## Trypanosoma cruzi TCDM_02058, Uncharacterized protein

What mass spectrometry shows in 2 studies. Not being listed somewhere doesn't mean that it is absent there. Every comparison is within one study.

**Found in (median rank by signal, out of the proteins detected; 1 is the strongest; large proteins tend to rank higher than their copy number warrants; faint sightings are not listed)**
- cultured cells (Trypanosoma cruzi with Rattus norvegicus)	no. 110 of 3100 (1 study)
- cultured cells	no. 190 of 3400 (2 studies, 160 to 220)

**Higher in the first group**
- metacyclic trypomastigotes vs epimastigotes, in Trypanosoma cruzi Sylvio X10 metacyclic trypomastigotes purified from culture vs Trypanosoma cruzi Sylvio X10 epimastigotes from axenic culture: 2.1x (n=4)
- amastigotes vs epimastigotes, in Trypanosoma cruzi Sylvio X10 amastigotes purified from infected H9-C2 cardiomyocyte cultures vs Trypanosoma cruzi Sylvio X10 epimastigotes from axenic culture: 1.6x (n=4)
- cell-derived trypomastigotes vs epimastigotes, in Trypanosoma cruzi Sylvio X10 cell culture-derived trypomastigotes from infected H9-C2 cardiomyocyte cultures vs Trypanosoma cruzi Sylvio X10 epimastigotes from axenic culture: 1.6x (n=4)